tag-196 – Cathepsin F in Caenorhabditis elegans

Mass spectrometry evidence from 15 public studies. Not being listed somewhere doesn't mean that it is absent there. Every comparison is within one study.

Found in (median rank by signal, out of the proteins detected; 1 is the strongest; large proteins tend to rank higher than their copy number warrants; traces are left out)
• dauer larva — #1100 of 3100 (1 study)
• young adult — #2000 of 5200 (2 studies, 890 to 3100)
• whole body — #2700 of 5100 (4 studies, 1600 to 3100)
• whole organism — #2600 of 4500 (4 studies, 1600 to 3600)
• whole animal — #2900 of 5200 (2 studies, 2700 to 3200)

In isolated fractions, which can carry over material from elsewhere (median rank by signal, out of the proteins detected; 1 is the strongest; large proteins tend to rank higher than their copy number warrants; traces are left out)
• whole-animal lysate, soluble fraction — #1100 of 4000 (1 study)

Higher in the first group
• day 6 vs day 0, wild type [insoluble protein aggregates from Caenorhabditis elegans]: 2.4x (n=3)
• added Sip1 vs no added chaperone [insoluble fraction of lysate from non-synchronized hsp-17 deletion Caenorhabditis elegans heated at 37 °C]: 17x (n=4)
• daf-2(e1370) vs wild type, both at day 15 of adulthood [whole adult C. elegans worms]: 2.7x (n=4)
• adult day 12 vs adult day 2, both control RNAi [whole adult Caenorhabditis elegans worms fed E. coli HT115]: 3.6x (n=5)

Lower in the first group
• L3 larvae (exiting dauer) vs dauer larvae [whole daf-2(e1370) mutant Caenorhabditis elegans larvae]: 22x (n=3)